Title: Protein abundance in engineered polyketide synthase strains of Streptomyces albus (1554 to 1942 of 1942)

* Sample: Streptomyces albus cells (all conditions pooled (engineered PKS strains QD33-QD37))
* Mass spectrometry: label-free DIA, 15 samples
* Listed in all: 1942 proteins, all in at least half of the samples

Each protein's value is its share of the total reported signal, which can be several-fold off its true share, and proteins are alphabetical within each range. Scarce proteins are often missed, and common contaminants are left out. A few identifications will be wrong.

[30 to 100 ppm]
* arcA, Arginine deiminase
* argG, Argininosuccinate synthase
* era
* fdhD, Sulfur carrier protein FdhD
* lspA, Lipoprotein signal peptidase
* moaC, Cyclic pyranopterin monophosphate synthase
* mqnD, 1,4-dihydroxy-6-naphtoate synthase
* nnrD, ADP-dependent (S)-NAD(P)H-hydrate dehydratase
* PKS_TR4
* pyrF, Orotidine 5'-phosphate decarboxylase
* ruvB, Holliday junction ATP-dependent DNA helicase RuvB
* SSHG_00330, Response regulator receiver modulated serine phosphatase
* SSHG_00372, Acyltransferase
* SSHG_00472, Uncharacterized protein
* SSHG_00541, CbxX/CfqX family protein
* SSHG_00571, RNA-binding Sun protein
* SSHG_00626, Secreted protein
* SSHG_00628, Lipid A biosynthesis lauroyl acyltransferase
* SSHG_00639, Zinc finger CGNR domain-containing protein
* SSHG_00642, Uncharacterized protein
* SSHG_00715, rRNA methyltransferase
* SSHG_00749, Cytochrome P450
* SSHG_00759, Peptidylprolyl isomerase
* SSHG_00777, Glycerol operon regulatory protein
* SSHG_00839, PknB-group protein kinase
* SSHG_00890, Glycohydrolase
* SSHG_00980, Amidohydrolase
* SSHG_00989, Dithiol-disulfide isomerase
* SSHG_00999, SUF system FeS assembly protein
* SSHG_01078, Clp domain-containing protein
* SSHG_01128, Dienelactone hydrolase
* SSHG_01155, DUF3040 domain-containing protein
* SSHG_01211, Response regulator
* SSHG_01276, Uncharacterized protein
* SSHG_01325, Binding-protein-dependent transport lipoprotein
* SSHG_01407, Tellurium resistance protein terA
* SSHG_01418, Uncharacterized protein
* SSHG_01520, Metal uptake regulation protein
* SSHG_01618, Ribose-5-phosphate isomerase B
* SSHG_01649, MscS mechanosensitive ion channel
* SSHG_01651, 6-phospho-beta-glucosidase
* SSHG_01657, Uncharacterized protein
* SSHG_01683, rRNA methyltransferase
* SSHG_01690, Predicted protein
* SSHG_01762, LacI-family transcriptional regulatory protein
* SSHG_01810, Catalase
* SSHG_01832, TetR-family transcriptional regulator
* SSHG_01840, Uncharacterized protein
* SSHG_01847, Uncharacterized protein
* SSHG_01869, Aspartate aminotransferase
* SSHG_01876, Uncharacterized protein
* SSHG_01899, Uncharacterized protein
* SSHG_01975, Glycosyltransferase
* SSHG_01994, Uncharacterized protein
* SSHG_02065, Integral membrane protein
* SSHG_02120, PknB-group protein kinase
* SSHG_02230, NAD-dependent epimerase/dehydratase
* SSHG_02368, Cytochrome C biogenesis membrane protein
* SSHG_02379, Oxidoreductase
* SSHG_02397, Uroporphyrin-III C-methyltransferase/uroporphyrinogen-III synthase
* SSHG_02434, DNA-binding protein
* SSHG_02438, Alanine-rich protein
* SSHG_02475, Goadsporin biosynthetic protein
* SSHG_02496, Integral membrane protein
* SSHG_02517, Trp repressor binding protein
* SSHG_02519, Uncharacterized protein
* SSHG_02579, Haloacid dehalogenase
* SSHG_02787, Iron-vibriobactin/enterobactin uptake porter
* SSHG_02887, Molybdopterin-guanine dinucleotide biosynthesis protein
* SSHG_02896, Rhodanese domain-containing protein
* SSHG_02952, RNA polymerase sigma factor SigM
* SSHG_02954, Transmembrane protein
* SSHG_02956, RNA nucleotidyltransferase
* SSHG_03018, Short chain dehydrogenase
* SSHG_03046, Predicted protein
* SSHG_03054, TetR-family transcriptional regulator
* SSHG_03058, Integral membrane transporter
* SSHG_03061, Sigma L
* SSHG_03082, UvrA-like protein
* SSHG_03211, Uncharacterized protein
* SSHG_03237, DNA polymerase III subunit delta
* SSHG_03283, Lactoylglutathione lyase
* SSHG_03306, Class I SAM-dependent methyltransferase
* SSHG_03314, Uncharacterized protein
* SSHG_03349, Transcriptional regulator
* SSHG_03407, Predicted protein
* SSHG_03426, Cold shock protein
* SSHG_03428, Uncharacterized protein
* SSHG_03457, Sigma-B negative effector
* SSHG_03490, Uncharacterized protein
* SSHG_03516, N-acetylglucosamine-6-phosphate deacetylase
* SSHG_03553, Uncharacterized protein
* SSHG_03586, Iron-vibriobactin/enterobactin uptake porter
* SSHG_03603, Integral membrane ATPase
* SSHG_03659, Hydrolase
* SSHG_03686, PknB-group protein kinase
* SSHG_03687, Predicted protein
* SSHG_03693, Pentapeptide repeat protein
* SSHG_03736, Uncharacterized protein
* SSHG_03745, Predicted protein
* SSHG_03758, Uncharacterized protein
* SSHG_03821, MerR-family transcriptional regulator
* SSHG_03849, Secreted protein
* SSHG_03921, PknB-group protein kinase
* SSHG_03936, Cyclopropane-fatty-acyl-phospholipid synthase
* SSHG_03989, Predicted protein
* SSHG_03992, Uncharacterized protein
* SSHG_04053, Glycosyltransferase
* SSHG_04151, Secreted protein
* SSHG_04164, Membrane protein
* SSHG_04170, Predicted protein
* SSHG_04205, Sensory box/GGDEF family protein
* SSHG_04240, Uncharacterized protein
* SSHG_04263, Kanamycin acetyltransferase
* SSHG_04272, Uncharacterized protein
* SSHG_04500, Uncharacterized protein
* SSHG_04515, Cholesterol esterase
* SSHG_04548, Regulatory protein
* SSHG_04550, Glycosyl hydrolase
* SSHG_04633, DNA-binding protein
* SSHG_04756, Metalloprotease
* SSHG_04764, Uncharacterized protein
* SSHG_04816, Starvation-induced DNA protecting protein
* SSHG_04851, Uncharacterized protein
* SSHG_04879, ATP-dependent DNA helicase
* SSHG_04907, Acyl-CoA synthetase
* SSHG_04922, EcsC family protein
* SSHG_04961, Uncharacterized protein
* SSHG_04962, ABC transporter ATP-binding protein
* SSHG_05014, Uncharacterized protein
* SSHG_05052, Uncharacterized protein
* SSHG_05062, Oxidoreductase
* SSHG_05089, Transcriptional regulator
* SSHG_05113
* SSHG_05122, ANTAR domain-containing protein
* SSHG_05162, Two-component system response regulator
* SSHG_05175, Uncharacterized protein
* SSHG_05322, Uncharacterized protein
* SSHG_05336, Predicted protein
* SSHG_05354, dTDP-4-keto-6-deoxyhexose 3,5-epimerase
* SSHG_05416, 3-oxoadipate enol-lactone hydrolase
* SSHG_05441, Gamma-glutamyltranspeptidase
* SSHG_05468, Crotonyl-CoA reductase
* SSHG_05480, Efflux protein
* SSHG_05519, Uncharacterized protein
* SSHG_05522, Amino acid transport integral membrane protein
* SSHG_05529, ROK-family transcriptional regulator
* SSHG_05611, Acyl-[acyl-carrier protein] desaturase
* SSHG_05625, Acetyl-CoA acetyltransferase
* SSHG_05667, Dynein regulation protein LC7
* SSHG_05680, Extracellular solute-binding protein
* SSHG_05696, Acyl-CoA dehydrogenase
* SSHG_05834, LacI-family transcriptional regulator
* SSHG_05851, Sporulation protein K-like protein
* SSHG_05855, Tellurium resistance protein
* thrB, Homoserine kinase

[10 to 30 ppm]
* argH, Argininosuccinate lyase
* atpB, ATP synthase subunit a
* carA, Carbamoyl-phosphate synthase small chain
* crgA, Cell division protein CrgA
* ddl, D-alanine--D-alanine ligase
* dnaA, Chromosomal replication initiator protein DnaA
* folE, GTP cyclohydrolase 1
* hemH, Ferrochelatase
* hrcA, Heat-inducible transcription repressor HrcA
* kynA, Tryptophan 2,3-dioxygenase
* lcdH, L-carnitine dehydrogenase
* lon, Lon protease
* murB, UDP-N-acetylenolpyruvoylglucosamine reductase
* nadA, Quinolinate synthase A
* nagB, Glucosamine-6-phosphate deaminase
* nuoN, NADH-quinone oxidoreductase subunit N
* purU, Formyltetrahydrofolate deformylase
* pyrD, Dihydroorotate dehydrogenase (quinone)
* rbpA, RNA polymerase-binding protein RbpA
* rpoZ, DNA-directed RNA polymerase subunit omega
* rsgA, Small ribosomal subunit biogenesis GTPase RsgA
* rsmH, Ribosomal RNA small subunit methyltransferase H
* sepF, Cell division protein SepF
* SSHG_00018, Histone deacetylase-like amidohydrolase
* SSHG_00019, Predicted protein
* SSHG_00032, Short chain dehydrogenase
* SSHG_00095, Polyketide synthase
* SSHG_00096, Polyketide synthase
* SSHG_00097, Polyketide synthase
* SSHG_00098, Polyketide synthase
* SSHG_00132, Transport permease
* SSHG_00138, GlcNAc-PI de-N-acetylase
* SSHG_00161, Uncharacterized protein
* SSHG_00314, Indigoidine systhesis protein IdgB
* SSHG_00343, ROK-family transcriptional regulator
* SSHG_00488, Uncharacterized protein
* SSHG_00509, Uncharacterized protein
* SSHG_00529, Transmembrane efflux protein
* SSHG_00531, Membrane protein
* SSHG_00537, Acyl-CoA dehydrogenase
* SSHG_00565, TetR-family transcriptional regulator
* SSHG_00579, Uncharacterized protein
* SSHG_00635, DNA polymerase III subunit epsilon
* SSHG_00660, Phosphatase
* SSHG_00713, Two-component sensor
* SSHG_00719, Uncharacterized protein
* SSHG_00776, Methionine synthase
* SSHG_00778, Glycerol uptake facilitator protein
* SSHG_00781, Luciferase
* SSHG_00820, Uncharacterized protein
* SSHG_00962, Uncharacterized protein
* SSHG_01069, Branched chain amino acid transport permease
* SSHG_01123, DNA-directed DNA polymerase
* SSHG_01137, Uncharacterized protein
* SSHG_01176, D-lactate dehydrogenase
* SSHG_01228, Integral membrane protein
* SSHG_01262, Uncharacterized protein
* SSHG_01283, Reductase
* SSHG_01291, Alpha-glucosidase
* SSHG_01340, Phenazine biosynthesis protein PhzF family
* SSHG_01390, Predicted protein
* SSHG_01427, PucR family transcriptional regulator
* SSHG_01434, Beta-glucosidase
* SSHG_01521, Isoprenyl transferase
* SSHG_01536, Carbohydrate kinase
* SSHG_01593, Radical SAM protein
* SSHG_01624, Pyridoxal-dependent decarboxylase
* SSHG_01661, Magnesium or manganese-dependent protein phosphatase
* SSHG_01668, Uncharacterized protein
* SSHG_01675, Acetyltransferase
* SSHG_01711, ABC transporter ATP-binding protein
* SSHG_01728, Acetyl/propionyl CoA carboxylase
* SSHG_01729, Acetyl/propionyl CoA carboxylase alpha subunit
* SSHG_01748, L-2,4-diaminobutyrate decarboxylase
* SSHG_01781, L-seryl-tRNA(Sec) selenium transferase
* SSHG_01807, DUF402 domain-containing protein
* SSHG_01814, PadR-family transcriptional regulator
* SSHG_01852, Uncharacterized protein
* SSHG_01853, RES domain-containing protein
* SSHG_01862, Uncharacterized protein
* SSHG_01874, Uncharacterized protein
* SSHG_01971, Uncharacterized protein
* SSHG_01981, Uncharacterized protein
* SSHG_02038, Transcriptional regulator
* SSHG_02070, Uncharacterized protein
* SSHG_02114, Succinic semialdehyde dehydrogenase
* SSHG_02134, Dehydrogenase
* SSHG_02147, Secreted protein
* SSHG_02223, Predicted protein
* SSHG_02250, Predicted protein
* SSHG_02315, Integral membrane protein
* SSHG_02316, Integral membrane protein
* SSHG_02328, Predicted protein
* SSHG_02335, Predicted protein
* SSHG_02356, Proton transporter
* SSHG_02371, Secreted protein
* SSHG_02380, Uncharacterized protein
* SSHG_02403, ECF sigma factor
* SSHG_02425, Uncharacterized protein
* SSHG_02504, 7,8-dihydroneopterin aldolase
* SSHG_02631, Uncharacterized protein
* SSHG_02646
* SSHG_02666, Predicted protein
* SSHG_02741, Aminotransferase
* SSHG_02796, Enterobactin synthetase component
* SSHG_02879, PknB-group protein kinase
* SSHG_02892, TetR-family transcriptional regulator
* SSHG_02897, Uncharacterized protein
* SSHG_02899, Transcriptional regulator
* SSHG_02960, PadR family transcriptional regulator
* SSHG_02993, Transcriptional regulator
* SSHG_03015, HAD-superfamily hydrolase
* SSHG_03019, ABC transporter ATP-binding protein
* SSHG_03055, ATP binding protein
* SSHG_03057, Uncharacterized protein
* SSHG_03135, MarR-family transcriptional regulator
* SSHG_03204, Hydrolase
* SSHG_03284, Acetyltransferase
* SSHG_03288, Acyl-CoA synthetase
* SSHG_03322, Lipoprotein
* SSHG_03373, Integral membrane protein
* SSHG_03466, Toxin-antitoxin system HicB family antitoxin
* SSHG_03510, Uncharacterized protein
* SSHG_03512, Tagatose-bisphosphate aldolase
* SSHG_03526, Glycosyl transferase
* SSHG_03652, TetR-family transcriptional regulator
* SSHG_03662, Integral membrane transporter
* SSHG_03689, VOC family protein
* SSHG_03690, Predicted protein
* SSHG_03703, MarR-family regulatory protein
* SSHG_03777, Beta-ketoadipyl CoA thiolase
* SSHG_03832, Uncharacterized protein
* SSHG_03858, Two-component system response regulator
* SSHG_03878, Uncharacterized protein
* SSHG_03939, Uncharacterized protein
* SSHG_03955, CEBR protein
* SSHG_04032, Integral membrane protein
* SSHG_04054, Predicted protein
* SSHG_04061, Uncharacterized protein
* SSHG_04127, AsnC-family transcriptional regulatory protein
* SSHG_04130, Oxidoreductase subunit
* SSHG_04139, Uncharacterized protein
* SSHG_04172, Helicase domain-containing protein
* SSHG_04209, Uncharacterized protein
* SSHG_04242, Sugar uptake ABC transporter periplasmic solute-binding protein
* SSHG_04249, Acetyltransferase
* SSHG_04303, Integral membrane protein
* SSHG_04339, RNA polymerase sigma factor
* SSHG_04350, HTH-type transcriptional repressor dasR
* SSHG_04413, Lysozyme
* SSHG_04476, Uncharacterized protein
* SSHG_04533, Trehalose synthase
* SSHG_04558, Phenylacetaldoxime dehydratase
* SSHG_04572, Enhanced serine sensitivity protein SseB
* SSHG_04607, Dehydrogenase
* SSHG_04619, Proline dehydrogenase
* SSHG_04655, Uncharacterized protein
* SSHG_04676, Phosphomethylpyrimidine kinase
* SSHG_04741, ABC-transporter polyamine-binding lipoprotein
* SSHG_04763, Uncharacterized protein
* SSHG_04772, Uncharacterized protein
* SSHG_04861, Iron transporter
* SSHG_04865, ATP-dependent helicase
* SSHG_04874, Hydrolase
* SSHG_04897, Alpha-glucosidase
* SSHG_04928, Oxidoreductase
* SSHG_04932, Nucleic acid binding protein
* SSHG_04970, Glyceraldehyde-3-phosphate dehydrogenase
* SSHG_05015, Uncharacterized protein
* SSHG_05035, TetR-family transcriptional regulatory protein
* SSHG_05082, LuxR family two-component system response regulator
* SSHG_05110, Predicted protein
* SSHG_05133, Crispr-associated protein
* SSHG_05171, Uncharacterized protein
* SSHG_05191, Alpha amylase
* SSHG_05289, DNA-binding protein
* SSHG_05315, Isovaleryltransferase MppN
* SSHG_05341, Aminotransferase
* SSHG_05345, Predicted protein
* SSHG_05400, Iron(III) dicitrate transport permease
* SSHG_05419, MBL fold metallo-hydrolase
* SSHG_05440
* SSHG_05481, Transport associated protein
* SSHG_05570, Transcriptional regulator
* SSHG_05628, BCCT family transporter
* SSHG_05629, D-amino acid oxidase
* SSHG_05665, Uncharacterized protein
* SSHG_05713, Amino acid adenylation domain-containing protein
* SSHG_05745, MarR-family transcriptional regulator
* SSHG_05807, Uncharacterized protein
* SSHG_05811, Xanthine/uracil permease
* SSHG_05824, Glycerophosphoryl diester phosphodiesterase
* SSHG_05861, Oxidoreductase

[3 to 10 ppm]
* hflX, GTPase HflX
* lipA, Lipoyl synthase
* rbsK, Ribokinase
* SSHG_00694, LysR-family trancsriptional regulator
* SSHG_00701, Transcriptional regulator
* SSHG_00838, Uncharacterized protein
* SSHG_00963, Enoyl-CoA hydratase/isomerase
* SSHG_01169, PknB-group protein kinase
* SSHG_01185, Ion transporting ATPase
* SSHG_01216, Aminotransferase
* SSHG_01332, Beta-lactamase
* SSHG_02133, LysR-family transcriptional regulator
* SSHG_02522, Regulator
* SSHG_02720, Cytochrome P450
* SSHG_02765, LuxR-family transcriptional regulator
* SSHG_02837, NAD-dependent epimerase/dehydratase
* SSHG_02953, Uncharacterized protein
* SSHG_02962, Integral membrane protein
* SSHG_03210, Hydrolase
* SSHG_03330, Cyclopropane-fatty-acyl-phospholipid synthase
* SSHG_03367, Solute-binding lipoprotein
* SSHG_03411, StgU protein
* SSHG_03446, Phosphoglycerate mutase
* SSHG_03632, ATP/GTP binding protein
* SSHG_03707, Uncharacterized protein
* SSHG_03843, C2H2-type domain-containing protein
* SSHG_03900, Predicted protein
* SSHG_03920, Predicted protein
* SSHG_04194, Amino acid ABC transporter integral membrane protein
* SSHG_04221, Predicted protein
* SSHG_04260, Dihydropteroate synthase
* SSHG_04285, Uncharacterized protein
* SSHG_04555, Uncharacterized protein
* SSHG_04590, Uncharacterized protein
* SSHG_04628, Uncharacterized protein
* SSHG_04927, TetR-family transcriptional regulator
* SSHG_05036, Exopolysaccharide phosphotransferase
* SSHG_05296, Uncharacterized protein
* SSHG_05471, ABC-transport system

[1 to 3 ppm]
* SSHG_03611, Uncharacterized protein